PIC2 Mitochondrial phosphate carrier protein 2 in Saccharomyces cerevisiae

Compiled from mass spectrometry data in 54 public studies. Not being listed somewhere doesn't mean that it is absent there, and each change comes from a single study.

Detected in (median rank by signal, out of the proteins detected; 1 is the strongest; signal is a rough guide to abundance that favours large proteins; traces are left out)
- cultured cells | no. 1400 of 3400 (37 studies, middle half 1100 to 1900)
- colonies | no. 1300 of 2500 (1 study)

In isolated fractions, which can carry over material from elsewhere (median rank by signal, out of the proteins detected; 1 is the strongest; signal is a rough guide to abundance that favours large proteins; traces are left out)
- cultured cells, mitochondria | no. 480 of 2700 (6 studies, 95 to 800)
- cultured cells, cytosol | no. 780 of 2600 (1 study)

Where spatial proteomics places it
- mitochondrion | yeast cells

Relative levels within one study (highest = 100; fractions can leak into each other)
- fractions of cultured cells: carbonate-washed membranes 100, ER membranes, Rtn1 immunoisolation 93, crude membranes 46, whole 29
- fractions of cultured cells: cytosol 100, 3,000 g pellet 78, 1,000 g pellet 74, 6,000 g pellet 26

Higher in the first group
- tunicamycin (4 h) vs untreated, in rpn4 deletion cells — wild-type Saccharomyces cerevisiae cells grown in SCD medium — 4.6x (n=4)
- nitrogen limitation (C/N 30) vs carbon limitation — Saccharomyces cerevisiae chemostat cultures at dilution rate 0.2 per hour — 1.4x (n=2)
- two-compartment scale-down system with glucose gradients vs single well-mixed chemostat — glucose-limited chemostat cultures of Saccharomyces cerevisiae CEN.PK113-7D — 2.5x (n=18)
- 2 h glycerol at 37°C vs glucose, wild type — Saccharomyces cerevisiae BY4741 cells — 3.4x (n=4)
- 2 ug/ml tunicamycin (3 h) vs untreated — whole-cell homogenate of Saccharomyces cerevisiae (strain SSY122) cells grown in SCD medium — 2.5x (n=3)
- ethanol vs glucose as carbon source, wild type — Saccharomyces cerevisiae cells — 2.2x (n=4)

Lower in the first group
- psr1 psr2 double deletion vs wild type — Saccharomyces cerevisiae P1 strain colonies grown 4 days on GMA medium — 1.5x (n=3)
- rpn4 deletion vs wild type, both untreated — wild-type Saccharomyces cerevisiae cells grown in SCD medium — 5.5x (n=4)
- Hsf1 depletion with Msn2/Msn4 deletion vs wild type, at 37 °C for 60 min — Saccharomyces cerevisiae cells — 3.6x (n=3)
- Hsf1 depletion with Msn2/Msn4 deletion vs control strain, at 25 °C — Saccharomyces cerevisiae anchor-away strain cells — 4.8x (n=3)
- Hsf1 depletion with Msn2/Msn4 deletion vs control strain, at 37 °C for 30 min — Saccharomyces cerevisiae anchor-away strain cells — 10x (n=3)
- Hsf1 depletion with Msn2/Msn4 deletion vs control strain, at 42 °C for 30 min — Saccharomyces cerevisiae anchor-away strain cells — 5.9x (n=3)
- PAN3 deletion vs wild type — Saccharomyces cerevisiae cells — quantified only in wild type (n=4)
- PMR1 deletion vs wild type — Saccharomyces cerevisiae cells grown on synthetic minimal glucose medium for 24 h — 1.6x (n=3)
- atg13 pho81 double deletion vs wild type, both under phosphate starvation — Saccharomyces cerevisiae W303-derived yeast cells — 1.6x (n=3)
- oleate vs glucose as carbon source — whole cells of Saccharomyces cerevisiae strain BY4741 — 1.8x (n=4)

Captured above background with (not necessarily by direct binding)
- HA-PUB1 WT pull-down vs background control pull-down — anti-HA pull-downs from Saccharomyces cerevisiae cell lysates — 8.7x (n=5)
- His-Hsp90-Bpa pull-down vs untagged strain pull-down — cobalt-affinity pull-downs from UV-irradiated Saccharomyces cerevisiae W303 cells — quantified only in Hsp90-Bpa (n=3)
- microcystin-LR beads (rapamycin-treated cells) vs empty beads — pull-downs from Saccharomyces cerevisiae cell lysates — 2.1x (n=3)
- Psd1-His vs untagged wild type — Psd1-His containing complexes from mitochondria of Saccharomyces cerevisiae — 8.7x (n=4)
- intermembrane space APEX vs no APEX, wild type — streptavidin pull-downs of biotinylated proteins from isolated mitochondria of Saccharomyces cerevisiae — 5.4x (n=4)